Title: frs2 (Phenylalanine--tRNA ligase alpha subunit), Schizosaccharomyces pombe [O42870]

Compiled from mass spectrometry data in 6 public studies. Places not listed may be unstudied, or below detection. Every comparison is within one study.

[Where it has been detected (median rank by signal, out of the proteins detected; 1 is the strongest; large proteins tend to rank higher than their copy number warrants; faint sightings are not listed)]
• cultured cells: #340 of 1800 (4 studies, 230 to 380)

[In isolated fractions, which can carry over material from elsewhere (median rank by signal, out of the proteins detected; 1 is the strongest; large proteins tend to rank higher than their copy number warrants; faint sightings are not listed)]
• cultured cells, culture medium: #370 of 2800 (1 study)

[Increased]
• phosphate starvation for 12 h vs phosphate-replete medium, in culture medium of Schizosaccharomyces pombe cells grown in defined synthetic medium for 12 h: 1.7-fold (n=3)

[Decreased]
• phosphate-free medium for 24 h vs before starvation, in Schizosaccharomyces pombe whole-cell lysates: 1.4-fold